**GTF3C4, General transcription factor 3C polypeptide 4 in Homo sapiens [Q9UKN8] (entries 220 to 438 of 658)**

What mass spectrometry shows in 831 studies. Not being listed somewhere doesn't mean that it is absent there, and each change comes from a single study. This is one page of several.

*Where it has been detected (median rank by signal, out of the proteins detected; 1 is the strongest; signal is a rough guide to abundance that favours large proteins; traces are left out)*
* DAOY cells; rank 2100 of 5900 (2 studies, 1900 to 2300)
* patient-derived glioblastoma cells; rank 1800 of 4100 (1 study)
* GAMG cells; rank 2300 of 7000 (2 studies, 2200 to 2500)
* TT cells; rank 2500 of 8100 (1 study)
* A549 cells; rank 2300 of 6500 (23 studies, middle half 1800 to 2900)
* RS4;11 cells; rank 2200 of 5800 (1 study)
* PC-3 and PC-3M cells; rank 1400 of 2600 (1 study)
* bladder cancer cell lines; rank 2000 of 4900 (1 study)
* T24 cells; rank 1900 of 4400 (4 studies, 1600 to 2800)
* SK-N-SH cells; rank 1600 of 3300 (1 study)
* SW620 cells; rank 2300 of 6700 (4 studies, 1400 to 3100)
* iPSC-derived astrocytes (Homo sapiens with JC polyomavirus); rank 2500 of 7600 (1 study)
* iPSC-derived neurons; rank 2300 of 6800 (6 studies, 1600 to 3700)
* KURAMOCHI cells; rank 2000 of 5100 (1 study)
* differentiated neural progenitor cells; rank 2200 of 5900 (1 study)
* mesangial cells; rank 2400 of 6800 (1 study)
* HEK293A cells; rank 1900 of 4400 (1 study)
* HPB-ALL cells; rank 1600 of 3200 (1 study)
* HPAC cells; rank 2300 of 6100 (1 study)
* OPM-2 cells; rank 2600 of 8100 (1 study)
* SIG-M5 cells; rank 2200 of 5800 (1 study)
* Calu-3 cells; rank 2500 of 7400 (2 studies, 1400 to 3600)
* iPS cells; rank 1800 of 3800 (4 studies, 1500 to 2500)
* bone marrow mesenchymal stem cells; rank 2200 of 5500 (2 studies, 2000 to 2300)
* CHP-212 cells; rank 1300 of 1900 (1 study)
* SKM-1 cells; rank 2300 of 6000 (1 study)
* K562 cells; rank 2300 of 6100 (21 studies, middle half 1600 to 2900)
* ECRF24 cells; rank 1700 of 3300 (1 study)
* iPSC-derived cardioids; rank 2000 of 4600 (1 study)
* DKFZ-BT66 cells; rank 2200 of 5700 (1 study)
* OCI-AML2 cells; rank 2100 of 5200 (2 studies, 1900 to 2400)
* Caco-2 cells (Homo sapiens with Severe acute respiratory syndrome coronavirus 2); rank 2100 of 5100 (4 studies, 1700 to 2700)
* TIG-3 cells; rank 2400 of 6700 (1 study)
* HSB-2 cells; rank 1700 of 3300 (1 study)
* PLB-985 cells; rank 2300 of 5900 (1 study)
* PC-3 cells; rank 2400 of 6600 (8 studies, middle half 2100 to 3200)
* HaCaT cells; rank 2500 of 7100 (4 studies, 1900 to 2600)
* mobilized peripheral blood CD34+ cells; rank 2700 of 8300 (1 study)
* WPMY-1 cells; rank 1700 of 3100 (1 study)
* Mast97 cells; rank 2800 of 8700 (1 study)
* T2 cells; rank 2100 of 4700 (1 study)
* MDA-MB-231 cells; rank 2300 of 5700 (23 studies, middle half 1900 to 2700)
* Patu-T cells; rank 1600 of 2800 (1 study)
* SET-2 cells; rank 2300 of 5900 (1 study)
* UT-7 cells; rank 2300 of 5900 (1 study)
* MM6 cells; rank 2300 of 5900 (1 study)
* testis; rank 2300 of 5700 (1 study)
* SK-N-BE(2)-C cells; rank 2100 of 4700 (1 study)
* foreskin fibroblasts; rank 2600 of 7200 (1 study)
* SK-N-SH cells (Homo sapiens with Japanese encephalitis virus); rank 1700 of 3200 (1 study)
* H1792 cells; rank 1600 of 2900 (1 study)
* DKFZ-BT40 cells; rank 2300 of 5600 (1 study)
* lung; rank 2900 of 8800 (3 studies, 2700 to 3100)
* CD4+ T cells; rank 2700 of 7700 (2 studies, 2500 to 2900)
* CCRF-CEM cells; rank 1900 of 3600 (1 study)
* iPSC-derived podocytes; rank 1800 of 3400 (1 study)
* LN-229 cells; rank 1700 of 2900 (1 study)
* SU-DIPGXIII cells; rank 1600 of 2600 (1 study)
* EOL-1 cells; rank 2400 of 5900 (1 study)
* acute myeloid leukemia cells; rank 2000 of 4300 (1 study)
* OVSAHO cells; rank 2200 of 5000 (1 study)
* NCI-H1650 cells; rank 1800 of 3300 (1 study)
* U251 cells; rank 2500 of 6600 (2 studies, 2300 to 2800)
* pluripotent stem cell-derived neurons; rank 2000 of 4100 (1 study)
* keratinocytes; rank 2000 of 4200 (2 studies)
* NB4 cells; rank 2200 of 4900 (2 studies, 2100 to 2300)
* MNT-1 cells; rank 2400 of 5800 (2 studies, 1700 to 3100)
* exocrine pancreas; rank 2400 of 5800 (2 studies, 870 to 3900)
* A1847 cells; rank 2100 of 4400 (1 study)
* AML cells; rank 2400 of 5800 (4 studies, 2100 to 4200)
* EA.hy926 cells; rank 2800 of 7900 (2 studies, 2000 to 3600)
* ALL-SIL cells; rank 1800 of 3300 (1 study)
* KCNR cells; rank 3000 of 8700 (1 study)
* HepG2 cells; rank 2600 of 6400 (18 studies, middle half 2100 to 3100)
* LP-1 cells; rank 2900 of 8100 (1 study)
* H441 cells; rank 2800 of 7600 (3 studies, 1200 to 3500)
* A549-ACE2 cells (Homo sapiens with Severe acute respiratory syndrome coronavirus 2); rank 2400 of 5700 (3 studies, 2100 to 3700)
* OCI-AML5 cells; rank 2400 of 5900 (1 study)
* WM-266-4 cells; rank 1600 of 2500 (1 study)
* KG-1a cells; rank 2500 of 6000 (1 study)
* Hs 578T cells; rank 2400 of 5600 (2 studies, 1700 to 3100)
* Ishikawa cells; rank 2400 of 5400 (2 studies, 2300 to 2400)
* SF188 cells; rank 1700 of 2800 (1 study)
* LS174T cells; rank 2500 of 6000 (1 study)
* EBC-1 cells; rank 2700 of 7100 (1 study)
* pancreatic duct-like organoids; rank 2300 of 5200 (2 studies, 2100 to 2600)
* SK-N-SH cells (Homo sapiens with West Nile virus); rank 1800 of 3200 (1 study)
* A549-ACE2 cells; rank 2400 of 5700 (3 studies, 2200 to 3600)
* iPSC-derived endothelial cells; rank 2700 of 6700 (1 study)
* MOLM-13 cells; rank 2800 of 7600 (2 studies, 2500 to 3200)
* MOLT-16 cells; rank 1900 of 3400 (1 study)
* HepAD38 cells; rank 2200 of 4400 (1 study)
* osteoblasts; rank 2800 of 7100 (1 study)
* ventricular zone; rank 1700 of 2600 (1 study)
* HEL92.1.7 cells; rank 2500 of 5800 (1 study)
* pericytes; rank 2600 of 6500 (1 study)
* dentate gyrus; rank 2300 of 4900 (1 study)
* NCI-H292 cells; rank 2600 of 6000 (1 study)
* leukemic stem/progenitor cells; rank 2900 of 7800 (1 study)
* KARPAS-45 cells; rank 1900 of 3400 (1 study)
* tumor pericytes; rank 2500 of 5600 (1 study)
* AC16 cells; rank 2700 of 6500 (2 studies, 2500 to 2900)
* HaCaT cells (Homo sapiens with Human alphaherpesvirus 1); rank 2500 of 5800 (1 study)
* CD34+ bone marrow cells; rank 2100 of 4100 (1 study)
* Mono-Mac-6 cells; rank 2600 of 6000 (1 study)
* Expi293F cells; rank 1900 of 3400 (1 study)
* P12-ICHIKAWA cells; rank 1900 of 3300 (1 study)
* HK-2 cells; rank 2300 of 4600 (2 studies, 1700 to 2900)
* MM.1S cells; rank 2600 of 5900 (7 studies, 1500 to 3600)
* peripheral blood leukocytes; rank 2200 of 4100 (1 study)
* pericytes (Homo sapiens with Human immunodeficiency virus 1 with Severe acute respiratory syndrome coronavirus 2); rank 2700 of 6500 (1 study)
* WM239A cells; rank 2900 of 7200 (1 study)
* AML blasts; rank 2600 of 5800 (2 studies, 2500 to 2700)
* astrocytes (Homo sapiens with Human immunodeficiency virus 1 with Severe acute respiratory syndrome coronavirus 2); rank 2600 of 5600 (1 study)
* glioblastoma cells; rank 3200 of 8700 (2 studies, 1500 to 4900)
* pancreatic stroma; rank 2500 of 5300 (1 study)
* N/TERT keratinocytes; rank 2400 of 4700 (1 study)
* Panc-1 cells; rank 2800 of 6600 (5 studies, 2300 to 4300)
* lung adenocarcinoma cells; rank 2900 of 7100 (2 studies, 1000 to 4800)
* THP-1 cells; rank 2700 of 6100 (10 studies, middle half 2100 to 3400)
* KMS-34 cells; rank 2400 of 4700 (1 study)
* HFFF-TERT fibroblasts; rank 2900 of 6900 (2 studies, 2500 to 3200)
* OE33 cells; rank 2400 of 4600 (2 studies, 2300 to 2400)
* AsPC-1 cells; rank 2500 of 5300 (2 studies, 2300 to 2800)
* pericytes (Homo sapiens with Severe acute respiratory syndrome coronavirus 2); rank 2800 of 6500 (1 study)
* memory T cells; rank 2600 of 5500 (1 study)
* SUP-T1 cells; rank 1900 of 3100 (1 study)
* U-87 MG cells; rank 3100 of 7900 (2 studies, 2600 to 3600)
* RPMI-8226 cells; rank 2800 of 6200 (2 studies, 2600 to 2900)
* HLE-B3 cells; rank 2400 of 4600 (1 study)
* HUVEC-CS cells; rank 2700 of 5900 (1 study)
* SK-N-SH cells (Homo sapiens with Severe acute respiratory syndrome coronavirus 2); rank 2400 of 4600 (1 study)
* KGN cells; rank 2200 of 4100 (1 study)
* LNCaP cells; rank 2800 of 6400 (4 studies, 2000 to 3800)
* cortical organoids; rank 2400 of 4900 (4 studies, 1800 to 4200)
* JHOC-5 cells; rank 2900 of 6900 (2 studies, 2600 to 3200)
* skin tumor; rank 2800 of 6500 (1 study)
* ChiPS4 cells; rank 2200 of 3900 (1 study)
* Huh1 cells; rank 2700 of 5900 (2 studies, 1600 to 3800)
* NCH82 cells; rank 1800 of 2600 (1 study)
* telencephalic organoids; rank 2700 of 5900 (1 study)
* HUVEC; rank 3100 of 7500 (4 studies, 2500 to 3700)
* RD cells (Homo sapiens with Enterovirus A71); rank 1800 of 2600 (1 study)
* Kasumi-1 cells; rank 2400 of 4500 (3 studies, 2300 to 2800)
* CD8+ CAR-T cells; rank 2900 of 6400 (1 study)
* prostate cancer organoids; rank 3000 of 7100 (1 study)
* breast tumor; rank 2500 of 4600 (3 studies, 2100 to 4700)
* HFFF-TERT fibroblasts (Homo sapiens with Vaccinia virus); rank 3000 of 6900 (2 studies, 2600 to 3500)
* pancreas; rank 2900 of 6300 (2 studies, 2000 to 3800)
* astrocytes (Homo sapiens with Severe acute respiratory syndrome coronavirus 2); rank 2700 of 5600 (1 study)
* MCF7-TR cells; rank 2000 of 3100 (1 study)
* THP-1 cells (Homo sapiens with Semliki Forest virus); rank 2600 of 4900 (1 study)
* kidney tubular epithelial cells; rank 3500 of 9200 (1 study)
* UPMD2 cells; rank 2100 of 3200 (1 study)
* PL-21 cells; rank 2800 of 5700 (1 study)
* HPAF-II cells; rank 2600 of 4900 (1 study)
* kidney organoids; rank 2300 of 3800 (2 studies, 2100 to 2500)
* thoracic aorta; rank 3100 of 6800 (1 study)
* CaOV3 cells; rank 2600 of 5000 (1 study)
* ovarian tumor; rank 3200 of 7300 (3 studies, 2200 to 3700)
* OCI-AML3 cells; rank 2500 of 4300 (3 studies, 1700 to 2800)
* astrocytes; rank 2800 of 5600 (1 study)
* KM12SM cells; rank 3100 of 6700 (1 study)
* AGS cells; rank 3000 of 6500 (2 studies, 2500 to 3500)
* SCC13 cells; rank 2500 of 4400 (1 study)
* tumor; rank 3000 of 6200 (1 study)
* RCC4 cells; rank 3000 of 6300 (1 study)
* MelJuSo cells; rank 2700 of 5000 (2 studies, 2300 to 3100)
* peripheral blood mononuclear cells; rank 2900 of 5900 (3 studies, 2600 to 3900)
* HBEC3-KT cells; rank 2600 of 4600 (1 study)
* brain microvascular endothelial cells; rank 2700 of 5100 (4 studies, 260 to 3200)
* HEL cells; rank 2800 of 5500 (1 study)
* colon cancer cells; rank 3000 of 6100 (1 study)
* SK-MEL-239 cells; rank 2600 of 4700 (1 study)
* SD-1 cells; rank 2900 of 5700 (1 study)
* glioblastoma stem cells; rank 2200 of 3400 (1 study)
* SW48 cells; rank 2200 of 3400 (1 study)
* SiHa cells (Homo sapiens with Human papillomavirus type 16); rank 2400 of 3900 (1 study)
* SeAx cells; rank 2300 of 3500 (1 study)
* Huh7 xenograft tumor (Homo sapiens with Mus musculus); rank 2600 of 4400 (1 study)
* LX-2 cells; rank 3300 of 7300 (2 studies, 3100 to 3500)
* H460 cells; rank 2700 of 4800 (2 studies, 1900 to 3400)
* KM12C cells; rank 3200 of 6800 (1 study)
* OMM2.3 cells; rank 2200 of 3300 (1 study)
* SK-OV-3 cells; rank 2700 of 4900 (2 studies, 2600 to 2800)
* RPTEC/TERT1 cells; rank 2500 of 4000 (1 study)
* pancreatic neuroendocrine neoplasm; rank 3300 of 7000 (1 study)
* H1299 cells; rank 3400 of 7300 (3 studies, 2500 to 4300)
* fibroblasts (Homo sapiens with human cytomegalovirus); rank 3200 of 6600 (1 study)
* 451Lu cells; rank 2500 of 4000 (1 study)
* iPSC-derived macrophages; rank 3800 of 9100 (1 study)
* THP-1 macrophages (Homo sapiens with Vaccinia virus); rank 3400 of 7200 (1 study)
* pancreatic stellate cells; rank 2600 of 4200 (1 study)
* MCF10A cells; rank 3300 of 6800 (6 studies, 930 to 3900)
* kidney tubulointerstitium; rank 3300 of 6800 (1 study)
* organotypic epidermis; rank 3300 of 6700 (1 study)
* dermal microvascular endothelial cells; rank 3300 of 6700 (2 studies, 2500 to 4000)
* THP-1 macrophages; rank 2700 of 4400 (4 studies, 1900 to 3700)
* Capan-2 cells; rank 2800 of 4900 (1 study)
* colorectal tumor; rank 3600 of 8000 (2 studies, 3000 to 4200)
* lung tumor; rank 3300 of 6600 (3 studies, 2900 to 3700)
* esophagus; rank 3100 of 5900 (2 studies, 2800 to 3400)
* mesenchymal stem cells; rank 3400 of 6900 (2 studies, 2300 to 4400)
* 143B cells; rank 2800 of 4500 (1 study)
* brain endothelial cells; rank 3800 of 8500 (1 study)
* AMO-1 cells; rank 3000 of 5300 (1 study)
* MFM223 and MDA-MB-231 cells; rank 3400 of 6900 (1 study)
* ME-1 cells; rank 3100 of 5800 (1 study)
* MV4-11 cells; rank 3500 of 7000 (4 studies, 2500 to 3800)
* A549 cells (Homo sapiens with Severe acute respiratory syndrome coronavirus 2); rank 2800 of 4500 (3 studies, 1800 to 2800)
* AC16 cells (Homo sapiens with Severe acute respiratory syndrome coronavirus 2); rank 2700 of 4400 (1 study)
* aortic endothelial cells; rank 3800 of 8600 (1 study)
* MD55A3 cells; rank 3600 of 7700 (1 study)
* hTERT RPE-1 cells; rank 3700 of 7800 (2 studies, 2900 to 4400)
* OV231 cells; rank 3500 of 7200 (1 study)
* head and neck squamous cell carcinoma tumor; rank 4000 of 9200 (1 study)
* blastocyst; rank 3200 of 5800 (1 study)
* PEO1 cells; rank 3300 of 6300 (1 study)
* intestinal epithelial cell monolayers; rank 3100 of 5500 (1 study)